== rplJ – 50S ribosomal protein L10, Acinetobacter baumannii [D0CB19] ==

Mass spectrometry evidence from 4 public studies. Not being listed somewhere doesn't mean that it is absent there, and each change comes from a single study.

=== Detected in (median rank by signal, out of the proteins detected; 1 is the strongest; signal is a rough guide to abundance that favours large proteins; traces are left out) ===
  cultured cells  no. 59 of 1800 (3 studies, 45 to 190)

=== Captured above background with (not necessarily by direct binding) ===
  XPP probe vs DMSO, UV irradiated, membranes, in avidin pull-downs from membrane fraction of Acinetobacter baumannii ATCC 19606 cells: 3-fold (n=4)
  1x MIC photoaffinity probe with UV vs DMSO control without probe, in Acinetobacter baumannii ATCC 17978 cultures, streptavidin pull-downs after photoaffinity labelling: quantified only in 1x probe (n=4)
  1x MIC photoaffinity probe with UV vs the same probe without UV, in Acinetobacter baumannii ATCC 17978 cultures, streptavidin pull-downs after photoaffinity labelling: quantified only in 1x probe (n=4)